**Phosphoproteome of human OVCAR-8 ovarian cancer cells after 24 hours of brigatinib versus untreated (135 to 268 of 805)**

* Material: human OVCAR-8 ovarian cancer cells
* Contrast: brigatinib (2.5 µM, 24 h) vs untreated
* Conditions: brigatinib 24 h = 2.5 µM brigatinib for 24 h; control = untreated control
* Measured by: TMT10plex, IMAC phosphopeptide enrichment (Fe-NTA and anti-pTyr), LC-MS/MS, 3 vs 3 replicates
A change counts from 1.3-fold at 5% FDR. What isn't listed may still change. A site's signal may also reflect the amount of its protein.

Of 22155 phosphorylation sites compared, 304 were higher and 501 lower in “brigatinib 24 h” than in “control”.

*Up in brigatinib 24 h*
CLK2 S98 [P49760]: 1.9×; NAA80 T7 [Q93015]: 1.9×; SREBF2 S469 [Q12772]: 1.9×; SRRM2 S1012 [Q9UQ35]: 1.9×; MAP1B S1260 [P46821]: 1.9×; SDC2 Y191 [P34741]: 1.9×; ARFGEF2 S1534 [Q9Y6D5]: 1.9×; IL6ST S904 [P40189]: 1.9×; NEDD9 Y345 [Q14511]: 1.9×; ORC1 S311 [Q13415]: 1.9×; SRRM2 S745 [Q9UQ35]: 1.9×; LZTS2 S570 [Q9BRK4]: 1.8×; MAP1A S2664 [P78559]: 1.8×; SRRM2 S726 and/or S728 [Q9UQ35]: 1.8×; ABI1 Y213 [Q8IZP0]: 1.8×; BCAR1 Y327 [P56945]: 1.8×; YTHDC1 T291 [Q96MU7]: 1.8×; NFATC3 S366 [Q12968]: 1.8×; CLTC T394 [Q00610]: 1.8×; SAFB2 T201 [Q14151]: 1.8×; CBX5 S14 [P45973]: 1.8×; MAP1B S1256 [P46821]: 1.8×; RNF123 S675 [Q5XPI4]: 1.8×; BRSK2 S439 [Q8IWQ3]: 1.8×; H2AC20 S123 [Q16777]: 1.8×; TRIM37 S797 [O94972]: 1.8×; UBTF S610 [P17480]: 1.8×; OSBPL11 S181 [Q9BXB4]: 1.8×; DEF6 T595 and/or S600 [Q9H4E7]: 1.8×; TSC2 S1341 [P49815]: 1.8×.
SLC38A2 Y41 [Q96QD8]: 1.8×; RAB11FIP5 S188 [Q9BXF6]: 1.7×; PRP4K S431 [Q13523]: 1.7×; MAST2 S900 [Q6P0Q8]: 1.7×; SFMBT1 S767 and/or S775 [Q9UHJ3]: 1.7×; KATNA1 S109 [O75449]: 1.7×; SHROOM3 S1656 [Q8TF72]: 1.7×; ATRX S1076 [P46100]: 1.7×; TYRO3 Y685 [Q06418]: 1.7×; KIF18A S687 [Q8NI77]: 1.7×; MLLT6 S220 [P55198]: 1.7×; ORC1 T304 [Q13415]: 1.7×; TP53 S315 [P04637]: 1.7×; MCM6 S762 [Q14566]: 1.7×; STK33 T440 and/or S441 [Q9BYT3]: 1.7×; RAB11FIP1 T188 [Q6WKZ4]: 1.7×; PAK4 S148 [O96013]: 1.7×; LARP4B S516 [Q92615]: 1.7×; PTPRF S1293 [P10586]: 1.7×; GOLGA4 S78 [Q13439]: 1.7×; CBL Y674 [P22681]: 1.7×; SAFB2 S613 [Q14151]: 1.7×; MACF1 S7292 [Q9UPN3]: 1.7×; CUL4B T49 [Q13620]: 1.7×; SIPA1L3 S100 [O60292]: 1.7×; RALBP1 S34 [Q15311]: 1.7×; PIKFYVE S1754 [Q9Y2I7]: 1.7×; MKNK2 S437 [Q9HBH9]: 1.7×; ZBTB38 S1153 [Q8NAP3]: 1.7×; NUAK1 S455 [O60285]: 1.7×.
CTTNBP2NL S568 [Q9P2B4]: 1.7×; H1-10 S2 [Q92522]: 1.7×; GTSE1 S480 [Q9NYZ3]: 1.7×; ACIN1 S657 [Q9UKV3]: 1.7×; PHACTR4 T285 [Q8IZ21]: 1.7×; AFF4 S617 [Q9UHB7]: 1.7×; PARG S316 [Q86W56]: 1.7×.

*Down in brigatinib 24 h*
DLC1 S523 [Q96QB1]: 3.2×; KLF2 T244 and/or S248 [Q9Y5W3]: 3.2×; IGF2R S2479 [P11717]: 3.2×; PRR11 S242 [Q96HE9]: 3.2×; U2SURP S202 [O15042]: 3.1×; IQSEC1 S180 [Q6DN90]: 3.1×; EHBP1 S1058 [Q8NDI1]: 3.1×; SERBP1 S338 [Q8NC51]: 3.1×; THRAP3 S575 [Q9Y2W1]: 3.1×; EPHA2 S915 [P29317]: 3.1×; REPS1 T721 [Q96D71]: 3×; UBAP2 T259 [Q5T6F2]: 3×; CAMK2D S333 [Q13557]: 3×; ITPRID2 S644 [P28290]: 3×; TOP2A S1374 [P11388]: 3×.
RASAL2 T865 [Q9UJF2]: 3×; EDC4 S871 [Q6P2E9]: 3×; FARP1 T898 [Q9Y4F1]: 3×; CARMIL1 S880 [Q5VZK9]: 2.9×; KDM3B S291 [Q7LBC6]: 2.9×; UBAP2 T260 [Q5T6F2]: 2.9×; BTAF1 S224 [O14981]: 2.9×; STK32C S407 [Q86UX6]: 2.9×; TMEM201 T440 [Q5SNT2]: 2.9×; STARD9 S3811 and/or S3813 and/or S3817 [Q9P2P6]: 2.9×; MRTFB S66 [Q9ULH7]: 2.9×; ANKS1A S677 [Q92625]: 2.9×; BBX S175 [Q8WY36]: 2.9×; ANLN S658 [Q9NQW6]: 2.9×; DYNC2I1 S249 [Q8WVS4]: 2.8×.
CLIP2 T146 [Q9UDT6]: 2.8×; PTK2 Y570 [Q05397]: 2.8×; DENND1A S538 [Q8TEH3]: 2.8×; TRIO S2662 [O75962]: 2.8×; PKP3 S323 [Q9Y446]: 2.8×; PLEKHH3 S76 [Q7Z736]: 2.8×; WBP4 S277 [O75554]: 2.7×; ETS1 S254 [P14921]: 2.7×; EIF4B S497 [P23588]: 2.7×; ANKRD24 S777 [Q8TF21]: 2.7×; LUZP1 S1023 [Q86V48]: 2.7×; RPS21 S65 [P63220]: 2.7×; TP53BP2 S480 [Q13625]: 2.7×; ETV3 S29 [P41162]: 2.6×; ETS1 S257 [P14921]: 2.6×.
TNRC6C S1218 [Q9HCJ0]: 2.6×; PHF2 S853 [O75151]: 2.6×; ETS1 T38 [P14921]: 2.6×; TP53BP2 S481 [Q13625]: 2.6×; ERBIN S852 [Q96RT1]: 2.6×; ATG2B S497 [Q96BY7]: 2.6×; CTPS1 S571 [P17812]: 2.6×; EIF4B S312 [P23588]: 2.5×; PTPN12 S435 [Q05209]: 2.5×; SNX29 S268 [Q8TEQ0]: 2.5×; TRIO S2631 [O75962]: 2.5×; GRAMD2B S71 [Q96HH9]: 2.5×; HNRNPA2B1 S324 [P22626]: 2.5×; OXR1 S202 [Q8N573]: 2.5×; OSBPL3 S34 [Q9H4L5]: 2.5×.
PROSER2 S215 [Q86WR7]: 2.5×; GRAMD1B S292 and/or S298 [Q3KR37]: 2.5×; PROSER2 T214 [Q86WR7]: 2.5×; SLC26A2 S36 [P50443]: 2.4×; PRKRA T20 [O75569]: 2.4×; ZMYND11 S444 [Q15326]: 2.4×; KIDINS220 S882 and/or T890 [Q9ULH0]: 2.4×.